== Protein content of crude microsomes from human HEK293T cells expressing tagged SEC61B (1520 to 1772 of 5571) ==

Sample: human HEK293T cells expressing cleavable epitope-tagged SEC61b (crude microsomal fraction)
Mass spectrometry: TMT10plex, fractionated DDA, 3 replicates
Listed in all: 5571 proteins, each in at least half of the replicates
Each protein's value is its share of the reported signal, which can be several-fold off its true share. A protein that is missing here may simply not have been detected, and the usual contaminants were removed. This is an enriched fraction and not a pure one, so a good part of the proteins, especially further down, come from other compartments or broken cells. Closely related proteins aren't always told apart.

Gene	Name	Abundance (ppm)	Known location
PRP4K	Serine/threonine-protein kinase PRP4 homolog	90	nucleus and chromosome
EIF4G2	Eukaryotic translation initiation factor 4 gamma 2	90	
NUDT19	Acyl-coenzyme A diphosphatase NUDT19	90	peroxisome
UMPS	Uridine 5'-monophosphate synthase	90	
GNPAT	Dihydroxyacetone phosphate acyltransferase	90	peroxisome
WASHC2C	WASH complex subunit 2C	90	early endosome membrane and cell membrane
TUT4	Terminal uridylyltransferase 4	90	nucleus and cytoplasm
EFHD2	EF-hand domain-containing protein D2	90	membrane raft
RAD23B	UV excision repair protein RAD23 homolog B	89	nucleus and cytoplasm
BCAP29	B-cell receptor-associated protein 29	89	endoplasmic reticulum
NES	Nestin	89	
NUP155	Nuclear pore complex protein Nup155	89	nucleus and nuclear pore complex
DLAT	Dihydrolipoyllysine-residue acetyltransferase component of pyruvate dehydrogenase complex, mitochondrial	89	mitochondrion
NUF2	Kinetochore protein Nuf2	89	nucleus and chromosome
ANAPC10	Anaphase-promoting complex subunit 10	89	
CHORDC1	Cysteine and histidine-rich domain-containing protein 1	89	
TMED2	Transmembrane emp24 domain-containing protein 2	89	cytoplasmic vesicle membrane and cytoplasmic vesicle
DYNC1LI1	Cytoplasmic dynein 1 light intermediate chain 1	89	cytoplasm and chromosome
IARS2	Isoleucine--tRNA ligase, mitochondrial	89	mitochondrion
RADX	RPA-related protein RADX	89	chromosome
CC2D1A	Coiled-coil and C2 domain-containing protein 1A	89	cytoplasm and nucleus
ACAA1	3-ketoacyl-CoA thiolase, peroxisomal	89	peroxisome
AFG3L2	Mitochondrial inner membrane m-AAA protease component AFG3L2	89	mitochondrion
CSNK2A2	Casein kinase II subunit alpha'	89	nucleus and cytoplasm
CUL1	Cullin-1	89	
WARS1	Tryptophan--tRNA ligase, cytoplasmic	88	cytoplasm
EIF3E	Eukaryotic translation initiation factor 3 subunit E	88	cytoplasm and nucleus
TBCB	Tubulin-folding cofactor B	88	cytoplasm and cytoskeleton
MTA3	Metastasis-associated protein MTA3	88	nucleus and cytoplasm
ALDH18A1	Delta-1-pyrroline-5-carboxylate synthase	88	mitochondrion
PCBP2	Poly(rC)-binding protein 2	88	nucleus and cytoplasm
SIN3A	Paired amphipathic helix protein Sin3a	88	nucleus and nucleolus
CTPS2	CTP synthase 2	88	
NUP188	Nucleoporin NUP188	88	nucleus and nuclear pore complex
PPP1R12A	Protein phosphatase 1 regulatory subunit 12A	88	cytoplasm and cytoskeleton
RBM10	RNA-binding protein 10	88	nucleus
TEX264	Testis-expressed protein 264	88	endoplasmic reticulum and cytoplasmic vesicle
BAZ1A	Bromodomain adjacent to zinc finger domain protein 1A	88	nucleus
CGN	Cingulin	87	cell junction and tight junction
EMC7	Endoplasmic reticulum membrane protein complex subunit 7	87	endoplasmic reticulum
UQCRC2	Cytochrome b-c1 complex subunit 2, mitochondrial	87	mitochondrion
ARPC1A	Actin-related protein 2/3 complex subunit 1A	87	cytoplasm and cytoskeleton
GORASP2	Golgi reassembly-stacking protein 2	87	Golgi and endoplasmic reticulum
CCDC8	Coiled-coil domain-containing protein 8	87	cytoplasm and cytoskeleton
CYB5A	Cytochrome b5	87	endoplasmic reticulum and microsome membrane
DNAJC10	DnaJ homolog subfamily C member 10	86	endoplasmic reticulum
CAPN7	Calpain-7	86	nucleus
SLC7A5	Large neutral amino acids transporter small subunit 1	86	apical cell membrane and cell membrane
GAR1	H/ACA ribonucleoprotein complex subunit 1	86	nucleus and nucleolus
GCC2	GRIP and coiled-coil domain-containing protein 2	86	cytoplasm and Golgi
LSS	Lanosterol synthase	86	endoplasmic reticulum
NAPG	Gamma-soluble NSF attachment protein	86	membrane and Golgi
SPART	Spartin	86	cytoplasm and midbody
RBM12	RNA-binding protein 12	86	nucleus
ATRN	Attractin	86	cell membrane and secreted
NUDT21	Cleavage and polyadenylation specificity factor subunit 5	86	nucleus and cytoplasm
ACAT2	Acetyl-CoA acetyltransferase, cytosolic	86	cytoplasm and cytosol
PRKACB	cAMP-dependent protein kinase catalytic subunit beta	86	cytoplasm and cell membrane
TBL2	Transducin beta-like protein 2	86	
NEMP1	Nuclear envelope integral membrane protein 1	86	nucleus
EXOSC2	Exosome complex component RRP4	86	cytoplasm and nucleus
MAPRE1	Microtubule-associated protein RP/EB family member 1	86	cytoplasm and cytoskeleton
TRAPPC3	Trafficking protein particle complex subunit 3	85	Golgi and endoplasmic reticulum
SSR3	Translocon-associated protein subunit gamma	85	endoplasmic reticulum
TAF15	TATA-binding protein-associated factor 2N	85	nucleus and cytoplasm
LONP1	Lon protease homolog, mitochondrial	85	mitochondrion
GLUL	Glutamine synthetase	85	cytoplasm and cytosol
GOLGA3	Golgin subfamily A member 3	85	cytoplasm and Golgi
NDUFS3	NADH dehydrogenase [ubiquinone] iron-sulfur protein 3, mitochondrial	85	mitochondrion
PACSIN2	Protein kinase C and casein kinase substrate in neurons protein 2	85	cytoplasm and cytoskeleton
SAE1	SUMO-activating enzyme subunit 1	85	nucleus
KMT2B	Histone-lysine N-methyltransferase 2B	85	nucleus
CCAR2	Cell cycle and apoptosis regulator protein 2	84	nucleus and cytoplasm
NFKBIL1	NF-kappa-B inhibitor-like protein 1	84	nucleus
RFT1	Man(5)GlcNAc(2)-PP-dolichol translocation protein RFT1	84	endoplasmic reticulum
ZW10	Centromere/kinetochore protein zw10 homolog	84	cytoplasm and endoplasmic reticulum
PPIC	Peptidyl-prolyl cis-trans isomerase C	84	cytoplasm
SUMO1	Small ubiquitin-related modifier 1	84	nucleus and cytoplasm
NIN	Ninein	84	cytoplasm and cytoskeleton
CSNK2A1	Casein kinase II subunit alpha	84	nucleus
RPS28	Small ribosomal subunit protein eS28	84	cytoplasm and cytosol
SLC12A9	Solute carrier family 12 member 9	84	cell membrane and lysosome
ZKSCAN5	Zinc finger protein with KRAB and SCAN domains 5	83	nucleus
SCAMP1	Secretory carrier-associated membrane protein 1	83	Golgi and recycling endosome membrane
IDH1	Isocitrate dehydrogenase [NADP] cytoplasmic	83	cytoplasm and cytosol
GTPBP1	GTP-binding protein 1	83	cytoplasm
ZHX1	Zinc fingers and homeoboxes protein 1	83	nucleus
SNU13	NHP2-like protein 1	83	nucleus and nucleolus
CUL4A	Cullin-4A	83	
PI4K2A	Phosphatidylinositol 4-kinase type 2-alpha	83	Golgi and membrane raft
ZMYM2	Zinc finger MYM-type protein 2	83	nucleus
HK1	Hexokinase-1	83	mitochondrion and cytoplasm
QSOX2	Sulfhydryl oxidase 2	83	membrane and secreted
ROBO1	Roundabout homolog 1	83	cell membrane and cell projection
CERS2	Ceramide synthase 2	83	endoplasmic reticulum
ERO1B	ERO1-like protein beta	83	endoplasmic reticulum
MYH16	Putative uncharacterized protein MYH16	83	
AP1AR	AP-1 complex-associated regulatory protein	83	Golgi and late endosome
INTS5	Integrator complex subunit 5	83	nucleus and cytoplasm
PLXNA1	Plexin-A1	83	cell membrane
PSMD4	26S proteasome non-ATPase regulatory subunit 4	82	
BPTF	Nucleosome-remodeling factor subunit BPTF	82	cytoplasm and nucleus
TAGLN2	Transgelin-2	82	
PURB	Transcriptional regulator protein Pur-beta	82	nucleus
DDX46	Probable ATP-dependent RNA helicase DDX46	82	nucleus and cajal body
SPRYD7	SPRY domain-containing protein 7	82	
IQSEC1	IQ motif and SEC7 domain-containing protein 1	82	cytoplasm and nucleus
KIN	DNA/RNA-binding protein KIN17	82	nucleus and cytoplasm
PLRG1	Pleiotropic regulator 1	82	nucleus
PLCG1	1-phosphatidylinositol 4,5-bisphosphate phosphodiesterase gamma-1	82	cell projection and lamellipodium
ANKRD17	Ankyrin repeat domain-containing protein 17	82	cytoplasm and nucleus
MAPK1	Mitogen-activated protein kinase 1	82	cytoplasm and cytoskeleton
NDFIP2	NEDD4 family-interacting protein 2	82	endosome membrane and Golgi
GNAQ	Guanine nucleotide-binding protein G(q) subunit alpha	82	cell membrane and Golgi
AP2A2	AP-2 complex subunit alpha-2	81	cell membrane and membrane
PIK3C2A	Phosphatidylinositol 4-phosphate 3-kinase C2 domain-containing subunit alpha	81	cell membrane and cytoplasmic vesicle
TMEM9	Proton-transporting V-type ATPase complex assembly regulator TMEM9	81	lysosome and late endosome membrane
HTT	Huntingtin	81	cytoplasm and nucleus
CDK5RAP2	CDK5 regulatory subunit-associated protein 2	81	cytoplasm and cytoskeleton
GPAT4	Glycerol-3-phosphate acyltransferase 4	81	endoplasmic reticulum
GPR180	Integral membrane protein GPR180	81	membrane
HSCB	Iron-sulfur cluster co-chaperone protein HscB	81	cytoplasm and mitochondrion
CTBP2	C-terminal-binding protein 2	81	nucleus and synapse
NRDC	Nardilysin	81	mitochondrion and cell projection
TUBGCP6	Gamma-tubulin complex component 6	81	cytoplasm and cytoskeleton
PIK3R1	Phosphatidylinositol 3-kinase regulatory subunit alpha	80	
DDX42	ATP-dependent RNA helicase DDX42	80	cytoplasm and nucleus
GRAMD1C	Protein Aster-C	80	endoplasmic reticulum and cell membrane
NEPRO	Nucleolus and neural progenitor protein	80	nucleus and nucleolus
UBE2G2	Ubiquitin-conjugating enzyme E2 G2	80	endoplasmic reticulum and lipid droplet
RAD50	DNA repair protein RAD50	80	nucleus and chromosome
NDUFS1	NADH-ubiquinone oxidoreductase 75 kDa subunit, mitochondrial	80	mitochondrion
GET1	Guided entry of tail-anchored proteins factor 1	80	endoplasmic reticulum
HPRT1	Hypoxanthine-guanine phosphoribosyltransferase	80	cytoplasm
AGK	Acylglycerol kinase, mitochondrial	80	mitochondrion
ALDH3A2	Aldehyde dehydrogenase family 3 member A2	80	microsome membrane and endoplasmic reticulum
SNAP23	Synaptosomal-associated protein 23	80	cell membrane and synapse
NEXN	Nexilin	80	cytoplasm and cytoskeleton
XPNPEP3	Xaa-Pro aminopeptidase 3	80	mitochondrion and cytoplasm
AHCTF1	Protein ELYS	80	cytoplasm and nucleus
DHX36	ATP-dependent DNA/RNA helicase DHX36	80	nucleus and cytoplasm
URB2	Unhealthy ribosome biogenesis protein 2 homolog	80	nucleus and nucleolus
BRD4	Bromodomain-containing protein 4	80	nucleus and chromosome
ZNF16	Zinc finger protein 16	80	nucleus
DNAJC5	DnaJ homolog subfamily C member 5	79	cytoplasm and cytosol
MYO1F	Unconventional myosin-If	79	
GPX8	Probable glutathione peroxidase 8	79	membrane
CNOT11	CCR4-NOT transcription complex subunit 11	79	cytoplasm and nucleus
NRAS	GTPase NRas	79	cell membrane and Golgi
PSMB6	Proteasome subunit beta type-6	79	cytoplasm and nucleus
METAP1	Methionine aminopeptidase 1	79	cytoplasm
RAD18	E3 ubiquitin-protein ligase RAD18	79	nucleus and cytoplasm
VIRMA	Protein virilizer homolog	79	nucleus and nucleoplasm
CDC42BPB	Serine/threonine-protein kinase MRCK beta	79	cytoplasm and cell membrane
APLP2	Amyloid beta precursor like protein 2	79	cell membrane and nucleus
DHRS4	Dehydrogenase/reductase SDR family member 4	79	peroxisome and nucleus
ATP6V1H	V-type proton ATPase subunit H	79	cytoplasmic vesicle and clathrin-coated vesicle membrane
ELOB	Elongin-B	79	nucleus
STOML2	Stomatin-like protein 2, mitochondrial	79	cell membrane and mitochondrion
PPP2R2A	Serine/threonine-protein phosphatase 2A 55 kDa regulatory subunit B alpha isoform	79	
POGLUT2	Protein O-glucosyltransferase 2	79	endoplasmic reticulum
MRI1	Methylthioribose-1-phosphate isomerase	78	nucleus and cytoplasm
NAA35	N-alpha-acetyltransferase 35, NatC auxiliary subunit	78	cytoplasm
PLEKHA5	Pleckstrin homology domain-containing family A member 5	78	cytoplasm
RAI14	Ankycorbin	78	cytoplasm and cytoskeleton
CEP250	Centrosome-associated protein CEP250	78	cytoplasm and perinuclear region
ZNF322	Zinc finger protein 322	78	cytoplasm and nucleus
HELLS	Lymphoid-specific helicase	78	nucleus
ZRANB2	Zinc finger Ran-binding domain-containing protein 2	78	nucleus
THYN1	Thymocyte nuclear protein 1	78	nucleus
ZFX	Zinc finger X-chromosomal protein	78	nucleus
BZW2	eIF5-mimic protein 1	78	cytoplasm
APP	Amyloid-beta precursor protein	77	cell membrane and membrane
CEP135	Centrosomal protein of 135 kDa	77	cytoplasm and cytoskeleton
AATF	Protein AATF	77	nucleus and nucleolus
ANXA11	Annexin A11	77	cytoplasm and melanosome
MPZL1	Myelin protein zero-like protein 1	77	membrane
CUL5	Cullin-5	77	nucleus
MRPS9	Small ribosomal subunit protein uS9m	77	mitochondrion
ACACA	Acetyl-CoA carboxylase 1	77	cytoplasm and cytosol
COPS4	COP9 signalosome complex subunit 4	77	cytoplasm and nucleus
FNDC3A	Fibronectin type-III domain-containing protein 3A	77	Golgi
SLC4A1AP	Kanadaptin	77	nucleus and cytoplasm
PRKCQ	Protein kinase C theta type	77	cytoplasm and cell membrane
AGO1	Protein argonaute-1	77	cytoplasm and p-body
POLR3B	DNA-directed RNA polymerase III subunit RPC2	76	nucleus and cytoplasm
HECTD1	E3 ubiquitin-protein ligase HECTD1	76	
PTMA	Prothymosin alpha	76	nucleus
BRD3	Bromodomain-containing protein 3	76	nucleus and chromosome
AKAP8L	A-kinase anchor protein 8-like	76	nucleus and pml body
DDX41	Probable ATP-dependent RNA helicase DDX41	76	nucleus and cytoplasm
GFM1	Elongation factor G, mitochondrial	76	mitochondrion
HRAS	GTPase HRas	76	cell membrane and Golgi
EPN1	Epsin-1	76	cytoplasm and cell membrane
DOCK6	Dedicator of cytokinesis protein 6	76	cytoplasm and perinuclear region
ECH1	Delta(3,5)-Delta(2,4)-dienoyl-CoA isomerase, mitochondrial	76	mitochondrion and peroxisome
PDHB	Pyruvate dehydrogenase E1 component subunit beta, mitochondrial	76	mitochondrion
CEP131	Centrosomal protein of 131 kDa	76	cytoplasm and cytoskeleton
SLC29A1	Equilibrative nucleoside transporter 1	76	basolateral cell membrane and apical cell membrane
HLA-B	HLA class I histocompatibility antigen, B alpha chain	76	cell membrane and endoplasmic reticulum
PLOD2	Procollagen-lysine,2-oxoglutarate 5-dioxygenase 2	76	rough endoplasmic reticulum membrane
KIAA0319L	Dyslexia-associated protein KIAA0319-like protein	76	cytoplasmic granule membrane and Golgi
GGCX	Vitamin K-dependent gamma-carboxylase	76	endoplasmic reticulum
INO80	Chromatin-remodeling ATPase INO80	75	cytoplasm and nucleus
RBM3	RNA-binding protein 3	75	nucleus and cytoplasm
NSFL1C	NSFL1 cofactor p47	75	nucleus and Golgi
VMA12	Vacuolar ATPase assembly protein VMA12	75	cytoplasmic vesicle and copi-coated vesicle membrane
MTHFD1L	Monofunctional C1-tetrahydrofolate synthase, mitochondrial	75	mitochondrion
SLC39A7	Zinc transporter SLC39A7	75	endoplasmic reticulum and Golgi
EXOC5	Exocyst complex component 5	75	cytoplasm and midbody
TRAPPC8	Trafficking protein particle complex subunit 8	75	Golgi
ACOX1	Peroxisomal acyl-coenzyme A oxidase 1	75	peroxisome
AKR1B1	Aldo-keto reductase family 1 member B1	75	cytoplasm
NEMF	Ribosome quality control complex subunit NEMF	75	cytoplasm and cytosol
GTF3C2	General transcription factor 3C polypeptide 2	75	nucleus
TRIP10	Cdc42-interacting protein 4	75	cytoplasm and cytoskeleton
TMEM33	Transmembrane protein 33	75	endoplasmic reticulum and melanosome
MCAM	Cell surface glycoprotein MUC18	75	membrane
KPNA6	Importin subunit alpha-7	75	
ADO	2-aminoethanethiol dioxygenase	75	
SULF2	Extracellular sulfatase Sulf-2	75	endoplasmic reticulum and Golgi
NSRP1	Nuclear speckle splicing regulatory protein 1	74	nucleus
EIF3K	Eukaryotic translation initiation factor 3 subunit K	74	nucleus and cytoplasm
MAP4K4	Mitogen-activated protein kinase kinase kinase kinase 4	74	cytoplasm
VRK2	Serine/threonine-protein kinase VRK2	74	cytoplasm and endoplasmic reticulum
SMPD4	Sphingomyelin phosphodiesterase 4	74	endoplasmic reticulum and Golgi
WDFY1	WD repeat and FYVE domain-containing protein 1	74	early endosome
GSTP1	Glutathione S-transferase P	74	cytoplasm and mitochondrion
ZNF711	Zinc finger protein 711	74	nucleus
RPS27L	Ribosomal protein eS27-like	74	
CUX1	Homeobox protein cut-like 1	74	nucleus
CYFIP1	Cytoplasmic FMR1-interacting protein 1	74	cytoplasm and perinuclear region
PFKM	ATP-dependent 6-phosphofructokinase, muscle type	74	cytoplasm
GPHN	Gephyrin	74	postsynaptic cell membrane and cell membrane
KLC2	Kinesin light chain 2	74	cytoplasm and cytoskeleton
EIF4E	Eukaryotic translation initiation factor 4E	74	cytoplasm and p-body
CORO1C	Coronin-1C	74	cell membrane and cell projection
PPIL4	Peptidyl-prolyl cis-trans isomerase-like 4	74	nucleus
RTRAF	RNA transcription, translation and transport factor protein	74	nucleus and cytoplasm
EIF6	Eukaryotic translation initiation factor 6	73	cytoplasm and nucleus
FUCA2	Plasma alpha-L-fucosidase	73	secreted
ELMOD2	ELMO domain-containing protein 2	73	
SEC16A	Protein transport protein Sec16A	73	endoplasmic reticulum and Golgi
PGAM4	Probable phosphoglycerate mutase 4	73	
HACL1	2-hydroxyacyl-CoA lyase 1	73	peroxisome
DSTN	Destrin	73	
NCKAP1	Nck-associated protein 1	73	cell membrane and cell projection
EXOC4	Exocyst complex component 4	73	midbody and midbody ring
COPS3	COP9 signalosome complex subunit 3	73	cytoplasm and nucleus
ALDH1B1	Aldehyde dehydrogenase X, mitochondrial	73	mitochondrion
LARS2	Leucine--tRNA ligase, mitochondrial	72	mitochondrion
MTPN	Myotrophin	72	cytoplasm and nucleus
CISD2	CDGSH iron-sulfur domain-containing protein 2	72	endoplasmic reticulum and mitochondrion